**UBiquitin Conjugating enzyme (ubc-14), Caenorhabditis elegans**

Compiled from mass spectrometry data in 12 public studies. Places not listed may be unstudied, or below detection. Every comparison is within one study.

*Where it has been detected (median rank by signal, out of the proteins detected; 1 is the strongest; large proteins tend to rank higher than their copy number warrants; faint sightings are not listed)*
* whole body: #2000 of 5100 (3 studies, 1800 to 2300)
* larva: #1800 of 3300 (1 study)
* young adult: #2600 of 5400 (1 study)
* whole organism: #2300 of 3800 (5 studies, 1600 to 2600)
* whole animal: #2900 of 5200 (2 studies, 2200 to 3600)

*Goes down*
* whole adult C. elegans worms; day 5 vs day 1 of adulthood, wild type: 2.4x (n=4)